## Cavia porcellus Uncharacterized protein (ARL8A)

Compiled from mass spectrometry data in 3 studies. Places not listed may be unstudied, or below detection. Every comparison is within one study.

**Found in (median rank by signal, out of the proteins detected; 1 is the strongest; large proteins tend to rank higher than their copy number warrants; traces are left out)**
cochlea: rank 650 of 1300 (1 study)
sclera: rank 3400 of 6100 (1 study)
choroid: rank 4600 of 6700 (1 study)

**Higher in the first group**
aortic constriction plus isoproterenol heart failure vs sham control — left ventricle free wall of guinea pig hearts — 1.5× (n=4)